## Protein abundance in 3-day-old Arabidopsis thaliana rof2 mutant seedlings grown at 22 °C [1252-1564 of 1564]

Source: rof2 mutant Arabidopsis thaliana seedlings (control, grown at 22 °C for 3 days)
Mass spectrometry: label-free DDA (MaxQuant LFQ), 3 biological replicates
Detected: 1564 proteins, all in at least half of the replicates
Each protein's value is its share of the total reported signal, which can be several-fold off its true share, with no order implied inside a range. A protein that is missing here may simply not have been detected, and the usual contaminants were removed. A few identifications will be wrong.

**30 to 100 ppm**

| gene | description |
| --- | --- |
| 4CLL7 | 4-coumarate--CoA ligase-like 7 |
| ABCF4 | ABC transporter F family member 4 |
| ABCG36/ABCG35 | ABC transporter G family member 36 |
| ACLB-2 | ATP-citrate synthase beta chain protein 2 |
| ACR12 | ACT domain-containing protein ACR12 |
| ACS | Acetyl-coenzyme A synthetase, chloroplastic/glyoxysomal |
| ADH1 | Alcohol dehydrogenase class-P |
| AGAL1 | Alpha-galactosidase 1 |
| AIG2LB | AIG2-like protein B |
| ALDH3H1 | Aldehyde dehydrogenase family 3 member H1 |
| AMC4 | Metacaspase-4 |
| APF2 | Aspartyl protease family protein 2 |
| APG3 | Peptide chain release factor APG3, chloroplastic |
| APXT | L-ascorbate peroxidase T, chloroplastic |
| ARA1 | L-arabinokinase |
| ASN2 | Asparagine synthetase [glutamine-hydrolyzing] 2 |
| ASPG1 | Protein ASPARTIC PROTEASE IN GUARD CELL 1 |
| At1g23100 | Protein groES |
| At1g26550 | Peptidyl-prolyl cis-trans isomerase |
| At1g26850 | Probable methyltransferase PMT2 |
| At1g29470 | Probable methyltransferase PMT24 |
| At1g43560 | Thioredoxin Y2, chloroplastic |
| At1g60710 | Probable aldo-keto reductase 4 |
| At1g77060 | Carboxyvinyl-carboxyphosphonate phosphorylmutase, chloroplastic |
| At2g02050 | NADH dehydrogenase [ubiquinone] 1 beta subcomplex subunit 7 |
| At2g21820 | At2g21820 |
| At2g23120 | Expressed protein |
| At2g25830 | Probable transcriptional regulatory protein At2g25830 |
| At2g25970 | F17H15.1/F17H15.1 |
| At2g36145 | Expressed protein |
| At2g36580 | Pyruvate kinase |
| At2g43610 | Endochitinase At2g43610 |
| At2g47780 | REF/SRPP-like protein At2g47780 |
| At3g02760 | Histidine--tRNA ligase, cytoplasmic |
| At3g02770 | Putative 4-hydroxy-4-methyl-2-oxoglutarate aldolase 1 |
| At3g02880 | Probable inactive receptor kinase At3g02880 |
| At3g03920 | Putative H/ACA ribonucleoprotein complex subunit 1-like protein 1 |
| At3g05190 | Branched-chain-amino-acid aminotransferase-like protein 1 |
| At3g15090 | AT3g15090/K15M2_24 |
| At3g18860 | AT3g18860/MCB22_3 |
| At3g49470 | Nascent polypeptide-associated complex subunit alpha-like protein 2 |
| At3g61260 | Uncharacterized protein At3g61260 |
| At3g63540 | Thylakoid lumenal 19 kDa protein, chloroplastic |
| At4g12130 | Putative transferase At4g12130, mitochondrial |
| At4g13200 | Uncharacterized protein At4g13200, chloroplastic |
| At4g22490 | Bifunctional inhibitor/lipid-transfer protein/seed storage 2S albumin superfamily protein |
| At4g33760 | Aspartate--tRNA ligase, chloroplastic/mitochondrial |
| At5g08180 | H/ACA ribonucleoprotein complex subunit 2-like protein |
| At5g11560 | ER membrane protein complex subunit 1 |
| At5g14030 | Translocon-associated protein subunit beta |
| At5g16730 | WEB family protein At5g16730, chloroplastic |
| At5g24165 | At5g24165 |
| At5g37475 | Eukaryotic translation initiation factor 3 subunit J |
| At5g39410 | Probable mitochondrial saccharopine dehydrogenase-like oxidoreductase At5g39410 |
| At5g44310 | Late embryogenesis abundant protein (LEA) family protein |
| At5g66090 | Cell wall integrity/stress response component |
| BETAB-AD/BETAC-AD | Beta-adaptin-like protein B |
| BGLU19 | Beta-glucosidase 19 |
| BIG5 | Brefeldin A-inhibited guanine nucleotide-exchange protein 5 |
| BLP3 | AT3g56130/F18O21_90 |
| BSD2 | Protein BUNDLE SHEATH DEFECTIVE 2, chloroplastic |
| BXL6 | Probable beta-D-xylosidase 6 |
| CBR2 | NADH-cytochrome b5 reductase-like protein |
| CBSCBS2 | SNF1-related protein kinase regulatory subunit gamma-1-like |
| CCOAOMT1 | Caffeoyl-CoA O-methyltransferase 1 |
| CER2 | Protein ECERIFERUM 2 |
| CGS1 | Cystathionine gamma-synthase 1, chloroplastic |
| CHI1 | Chalcone--flavanone isomerase 1 |
| CIB22 | NADH dehydrogenase [ubiquinone] 1 beta subcomplex subunit 9 |
| CINV1 | Alkaline/neutral invertase CINV1 |
| CLB | Calcium-dependent lipid-binding protein |
| CPK3 | Calcium-dependent protein kinase 3 |
| CSN3 | COP9 signalosome complex subunit 3 |
| CSP2 | Cold shock protein 2 |
| CXE13 | Probable carboxylesterase 13 |
| CYP37 | Peptidyl-prolyl cis-trans isomerase CYP37, chloroplastic |
| DCP5 | Protein decapping 5 |
| DEGP2 | Protease Do-like 2, chloroplastic |
| DHS1 | Phospho-2-dehydro-3-deoxyheptonate aldolase 1, chloroplastic |
| DJA6 | Chaperone protein dnaJ A6, chloroplastic |
| DRG3 | Developmentally-regulated G-protein 3 |
| DVR | Divinyl chlorophyllide a 8-vinyl-reductase, chloroplastic |
| E1 ALPHA | Pyruvate dehydrogenase E1 component subunit alpha-1, mitochondrial |
| E1-BETA-2/PDH-E1 BETA | Pyruvate dehydrogenase E1 component subunit beta-3, chloroplastic |
| EBM | Mannosylglycoprotein endo-beta-mannosidase |
| EIF4G | Eukaryotic translation initiation factor 4G |
| EIF6-2 | Eukaryotic translation initiation factor 6-2 |
| EMB2360 | Glutathione reductase, chloroplastic |
| EMB2761 | Threonine--tRNA ligase, chloroplastic/mitochondrial 2 |
| F13G24.260 | Furry |
| F14P22.40 | Uncharacterized protein F14P22.40 |
| F18E5.200 | AT4g21580/F18E5_200 |
| F22O6_120 | At3g52500 |
| F28J12.100 | Adenylosuccinate lyase |
| F28O16.18 | Eukaryotic translation initiation factor 5B |
| F4P12_260 | Tetratricopeptide repeat (TPR)-like superfamily protein |
| F7A7.17 | Light-inducible protein ATLS1 |
| F9D12.8 | F9D12.8 protein |
| FAP1 | Fatty-acid-binding protein 1 |
| FER | Receptor-like protein kinase FERONIA |
| FER2 | Ferritin-2, chloroplastic |
| FKBP16-4 | Peptidyl-prolyl cis-trans isomerase FKBP16-4, chloroplastic |
| FLK | Flowering locus K homology domain |
| FOLD4 | Bifunctional protein FolD 4, chloroplastic |
| FTRC | Ferredoxin-thioredoxin reductase catalytic chain, chloroplastic |
| GAD1/GAD4 | Glutamate decarboxylase 1 |
| GATB | Glutamyl-tRNA(Gln) amidotransferase subunit B, chloroplastic/mitochondrial |
| GET3A | ATPase GET3A |
| GET3B | ATPase GET3B |
| GLU2 | Ferredoxin-dependent glutamate synthase 2, chloroplastic |
| GLY3 | Persulfide dioxygenase ETHE1 homolog, mitochondrial |
| GRXS14 | Monothiol glutaredoxin-S14, chloroplastic |
| GRXS17 | Monothiol glutaredoxin-S17 |
| GWD1 | Alpha-glucan water dikinase 1, chloroplastic |
| HBP1 | At1g17100 |
| HCF101 | Fe-S cluster assembly factor HCF101, chloroplastic |
| HDT2 | Histone deacetylase HDT2 |
| HIPL1 | HIPL1 protein |
| HIR3 | Hypersensitive-induced response protein 3 |
| HMGS | Hydroxymethylglutaryl-CoA synthase |
| HP30-1 | Chloroplastic import inner membrane translocase subunit HP30-1 |
| HPR2 | Glyoxylate/hydroxypyruvate reductase A HPR2 |
| HSP18.1 | 18.1 kDa class I heat shock protein |
| HXK1 | Hexokinase-1 |
| IGMT5 | Indole glucosinolate O-methyltransferase 5 |
| IMDH2 | 3-isopropylmalate dehydrogenase 2, chloroplastic |
| IMPA1 | Importin subunit alpha-1 |
| IPP1 | Isopentenyl-diphosphate Delta-isomerase I, chloroplastic |
| IVD | Isovaleryl-CoA dehydrogenase, mitochondrial |
| KCS19 | 3-ketoacyl-CoA synthase 19 |
| KDSA1 | 2-dehydro-3-deoxyphosphooctonate aldolase 1 |
| KING1 | SNF1-related protein kinase regulatory subunit gamma-1 |
| LA1 | La protein 1 |
| LEA25 | Late embryogenesis abundant domain-containing protein / LEA domain-containing protein |
| LYSA2 | Diaminopimelate decarboxylase 2, chloroplastic |
| MAGO | Protein mago nashi homolog |
| MCCB | Methylcrotonoyl-CoA carboxylase beta chain, mitochondrial |
| MEE4/At2g33220 | NADH dehydrogenase [ubiquinone] 1 alpha subcomplex subunit 13-A |
| MHJ24.11 | AT5g64130/MHJ24_11 |
| MJK13.11 | AT3g15450/MJK13_11 |
| MORF2 | Multiple organellar RNA editing factor 2, chloroplastic |
| MORF8 | Multiple organellar RNA editing factor 8, chloroplastic/mitochondrial |
| MORF9 | Multiple organellar RNA editing factor 9, chloroplastic |
| MRSA2/MSRA3 | Peptide methionine sulfoxide reductase A2 |
| MSI4 | WD-40 repeat-containing protein MSI4 |
| MUD21.2 | AT5g66780/MUD21_2 |
| MUSE7 | 28 kDa heat/acid-stable phosphoprotein-like protein |
| NAA10 | N-terminal acetyltransferase A complex catalytic subunit NAA10 |
| NADP-ME2 | NADP-dependent malic enzyme 2 |
| NCL | Sodium/calcium exchanger NCL |
| NIT2 | Nitrilase 2 |
| NLP3 | Omega-amidase, chloroplastic |
| NODGS | Nodulin/glutamine synthase-like protein |
| NQR | ARP protein |
| NSF | Vesicle-fusing ATPase |
| NTF2 | Nuclear transport factor 2 |
| OEP37 | Outer envelope pore protein 37, chloroplastic |
| OHP1 | Light-harvesting complex-like protein OHP1, chloroplastic |
| OOP | Organellar oligopeptidase A, chloroplastic/mitochondrial |
| OST1B | Dolichyl-diphosphooligosaccharide--protein glycosyltransferase subunit 1B |
| OTU2 | OVARIAN TUMOR DOMAIN-containing deubiquitinating enzyme 2 |
| OVA3 | Glutamate--tRNA ligase, chloroplastic/mitochondrial |
| OVA4 | Tryptophan--tRNA ligase, chloroplastic/mitochondrial |
| OVA5 | Lysine--tRNA ligase, chloroplastic/mitochondrial |
| PAA1 | Proteasome subunit alpha type-6-A |
| PATL3 | Patellin-3 |
| PDIL1-3 | Protein disulfide isomerase-like 1-3 |
| PER21 | Peroxidase 21 |
| PER27 | Peroxidase 27 |
| PEX14 | Peroxisomal membrane protein PEX14 |
| PLDDELTA | Phospholipase D delta |
| PP2A3/PP2A4 | Serine/threonine-protein phosphatase PP2A-3 catalytic subunit |
| PP2AA2 | Serine/threonine-protein phosphatase 2A 65 kDa regulatory subunit A beta isoform |
| PRS4 | Ribose-phosphate pyrophosphokinase 4 |
| PSA2 | Protein PHOTOSYSTEM I ASSEMBLY 2, chloroplastic |
| PTAC12 | Protein PLASTID TRANSCRIPTIONALLY ACTIVE 12, chloroplastic |
| PTAC2 | Pentatricopeptide repeat-containing protein At1g74850, chloroplastic |
| PTAC3 | Plastid transcriptionally active 3 |
| PXG1 | Peroxygenase 1 |
| PYRD | Dihydroorotate dehydrogenase (quinone), mitochondrial |
| RABA4A/RABA4C | Ras-related protein RABA4a |
| RABC1 | Ras-related protein RABC1 |
| RANBP1B | Ran-binding protein 1 homolog b |
| RBP45C | Polyadenylate-binding protein RBP45C |
| RH37 | DEAD-box ATP-dependent RNA helicase 37 |
| RPN13 | 26S proteasome regulatory subunit RPN13 |
| RPN9A | 26S proteasome non-ATPase regulatory subunit 13 homolog A |
| rpoA | DNA-directed RNA polymerase subunit alpha |
| rpoC1 | DNA-directed RNA polymerase subunit beta' |
| RPP1B | Large ribosomal subunit protein P1z |
| RPS21C | Small ribosomal subunit protein eS21y |
| SAHH2 | Adenosylhomocysteinase 2 |
| SCPL26 | Serine carboxypeptidase-like 26 |
| SCPL34 | Serine carboxypeptidase-like 34 |
| SCPL49 | Serine carboxypeptidase-like 49 |
| SEC13B | Protein transport protein SEC13 homolog B |
| SEC23F | Protein transport protein SEC23 F |
| SECA1 | Protein translocase subunit SECA1, chloroplastic |
| SOX | Sulfite oxidase |
| SPI-1 | At1g71950 |
| STP1 | Sugar transport protein 1 |
| SVR3 | Putative elongation factor TypA-like SVR3, chloroplastic |
| T10K17.100 | TBCC domain-containing protein 1 |
| T22K18.16 | AT3g10020/T22K18_16 |
| T24C20_20 | AT3G48140 protein |
| T26I12.100 |  |
| T5P19_110 | GroES-like zinc-binding alcohol dehydrogenase family protein |
| TIC100 | Protein TIC 100 |
| TIC214 | Protein TIC 214 |
| TIC22 | Protein TIC 22, chloroplastic |
| TIC55 | Protein TIC 55, chloroplastic |
| TIM10 | Mitochondrial import inner membrane translocase subunit TIM10 |
| TKL-2 | Transketolase-2, chloroplastic |
| TMN1 | Transmembrane 9 superfamily member 1 |
| TMN3 | Transmembrane 9 superfamily member 3 |
| TOM2AH2 | Tetraspanin-18 |
| TRN1 | Transportin-1 |
| UAH | Ureidoglycolate hydrolase |
| UBP14 | Ubiquitin carboxyl-terminal hydrolase 14 |
| UFD1 |  |
| UGD3 | UDP-glucose 6-dehydrogenase 3 |
| VEP1 | 3-oxo-Delta(4,5)-steroid 5-beta-reductase |
| VHA-d2 | V-type proton ATPase subunit d2 |
| VLN3 | Villin-3 |
| WPP2 | WPP domain-containing protein 2 |
| XPO1 | Protein EXPORTIN 1A |
| XTH15 | Xyloglucan endotransglucosylase/hydrolase protein 15 |

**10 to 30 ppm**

| symbol | description |
| --- | --- |
| ABCF1 | ABC transporter F family member 1 |
| ABCF3 | ABC transporter F family member 3 |
| ACA8 | Calcium-transporting ATPase 8, plasma membrane-type |
| ACO4 | 1-aminocyclopropane-1-carboxylate oxidase 4 |
| AKHSDH2 | Bifunctional aspartokinase/homoserine dehydrogenase 2, chloroplastic |
| ALB3 | Inner membrane protein ALBINO3, chloroplastic |
| ALPHA-ADR/ALPHAC-AD | AP-2 complex subunit alpha-1 |
| AOC4 | Allene oxide cyclase 4, chloroplastic |
| ARL8A/ARL8B | ADP-ribosylation factor-like protein 8a |
| At1g21350 | At1g21350 |
| At1g21440 | At1g21440 |
| At1g30630 | Coatomer subunit epsilon-1 |
| At1g67680 | Signal recognition particle subunit SRP72 |
| At1g78150 | AT1G78150 protein |
| At2g18540 | Vicilin-like seed storage protein At2g18540 |
| At2g20760 | Clathrin light chain 1 |
| At3g45770 | Enoyl-[acyl-carrier-protein] reductase, mitochondrial |
| At3g59040 | Pentatricopeptide repeat-containing protein At3g59040 |
| At4g02360 | T14P8.17 |
| At4g25580 | At4g25580/M7J2_50 |
| At4g29270 | Acid phosphatase-like protein |
| At5g11770 | NADH dehydrogenase [ubiquinone] iron-sulfur protein 7, mitochondrial |
| At5g13030 | Selenoprotein O |
| At5g19370 | Rhodanese-like/PpiC domain-containing protein 12, chloroplastic |
| At5g42570 | Endoplasmic reticulum transmembrane protein |
| BXL7 | Probable beta-D-xylosidase 7 |
| CHLG | Chlorophyll synthase, chloroplastic |
| CPFTSY | Cell division protein FtsY homolog, chloroplastic |
| CSD2 | Superoxide dismutase [Cu-Zn] 2, chloroplastic |
| CSN2 | COP9 signalosome complex subunit 2 |
| CSP4 | Cold shock domain-containing protein 4 |
| CYP97A3 | Protein LUTEIN DEFICIENT 5, chloroplastic |
| DAP1 | AT5g60160/f15l12_20 |
| DHQS | 3-dehydroquinate synthase, chloroplastic |
| DRG1/DRG2 | Developmentally-regulated G-protein 1 |
| DRP1C | Phragmoplastin DRP1C |
| ECA4/ECA1 | Calcium-transporting ATPase 4, endoplasmic reticulum-type |
| ECP63 | Late embryogenesis abundant protein ECP63 |
| EMB1796 | Pentatricopeptide repeat-containing protein At3g49240, mitochondrial |
| EMB1865 | CRS1 / YhbY (CRM) domain-containing protein |
| ENO3 | Cytosolic enolase 3 |
| EPSIN1 | Clathrin interactor EPSIN 1 |
| F15E12.10 | Eukaryotic translation initiation factor 3 subunit J |
| F22I13.120 | Uncharacterized protein AT4g38350 |
| GLXI-LIKE | At2g32090/F22D22.16 |
| GPAT4 | Glycerol-3-phosphate 2-O-acyltransferase 4 |
| GRP3S | Glycine-rich protein 3 short isoform |
| HCF164 | Thioredoxin-like protein HCF164, chloroplastic |
| HINT | HISTIDINE TRIAD NUCLEOTIDE-BINDING 2 |
| IGPS | Indole-3-glycerol phosphate synthase, chloroplastic |
| IQD32 | Protein IQ-DOMAIN 32 |
| KAS2 | 3-oxoacyl-[acyl-carrier-protein] synthase II, chloroplastic |
| LKHA4 | Leucine aminopeptidase |
| LTL1 | GDSL esterase/lipase LTL1 |
| MES3 | Methylesterase 3 |
| MIC10 | MICOS complex subunit MIC10 |
| MURE | UDP-N-acetylmuramoyl-L-alanyl-D-glutamate--2,6-diaminopimelate ligase MurE homolog, chloroplastic |
| NCA1 | Protein NCA1 |
| OASC | Cysteine synthase, mitochondrial |
| OBAP2C | Oil body-associated protein 2C |
| OEP163 | Outer envelope pore protein 16-3, chloroplastic/mitochondrial |
| OEP24B | Outer envelope pore protein 24B, chloroplastic |
| OPR1/OPR2 | 12-oxophytodienoate reductase 1 |
| PAP1 | Probable plastid-lipid-associated protein 1, chloroplastic |
| PER22 | Peroxidase 22 |
| PGRL1A | PGR5-like protein 1A, chloroplastic |
| PRP39-1 | Pre-mRNA-processing factor 39-1 |
| PTAC14 | Protein PLASTID TRANSCRIPTIONALLY ACTIVE 14 |
| PTAC6 | PLASTID TRANSCRIPTIONALLY ACTIVE protein 6, chloroplastic |
| PTP1 | Protein-tyrosine-phosphatase PTP1 |
| PYR4 | Dihydroorotase, mitochondrial |
| RD21C | Probable cysteine protease RD21C |
| RGP3 | UDP-arabinopyranose mutase 3 |
| RGP5 | Probable UDP-arabinopyranose mutase 5 |
| SPP2 | Probable sucrose-phosphatase 2 |
| SS1 | Starch synthase 1, chloroplastic/amyloplastic |
| SSL8 | Protein STRICTOSIDINE SYNTHASE-LIKE 8 |
| SUR1 | S-alkyl-thiohydroximate lyase SUR1 |
| SYP71 | Syntaxin-71 |
| TMK4 | Receptor-like kinase TMK4 |
| UBP6 | Ubiquitin carboxyl-terminal hydrolase 6 |
| UGD4 | UDP-glucose 6-dehydrogenase 4 |
| UGT73B4/UGT73B5 | UDP-glycosyltransferase 73B4 |
| UGT74B1 | UDP-glycosyltransferase 74B1 |
| XTH24 | Xyloglucan endotransglucosylase/hydrolase protein 24 |

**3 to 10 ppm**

| gene | protein |
| --- | --- |
| JAL36 | Jacalin-related lectin 36 |